Title: Rnf133 E3 ubiquitin-protein ligase RNF133, Mus musculus

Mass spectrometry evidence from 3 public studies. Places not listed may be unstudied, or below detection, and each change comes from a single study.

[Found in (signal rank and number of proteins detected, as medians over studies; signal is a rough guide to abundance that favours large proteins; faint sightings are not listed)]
- testis | #4700 of 8400 (1 study)

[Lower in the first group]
- Mov10l1 conditional knockout vs littermate control — testes of adult mice — quantified only in Control (n=5)
- NHWD870 (4 mg/kg, 3 weeks) vs untreated — testis of six-week-old male C57 mice — 1.7-fold (n=3)